Title: upp (Uracil phosphoribosyltransferase), Rhizobium favelukesii [W6R668]

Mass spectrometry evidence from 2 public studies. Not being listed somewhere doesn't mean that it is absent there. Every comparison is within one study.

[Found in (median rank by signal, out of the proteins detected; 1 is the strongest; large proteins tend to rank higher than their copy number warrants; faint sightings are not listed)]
cultured cells — rank 180 of 3300 (1 study)

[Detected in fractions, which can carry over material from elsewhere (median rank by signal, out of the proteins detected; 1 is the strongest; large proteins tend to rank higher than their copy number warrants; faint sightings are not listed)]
cultured cells, cytosol — rank 260 of 1800 (1 study)
cultured cells, membranes — rank 400 of 2800 (1 study)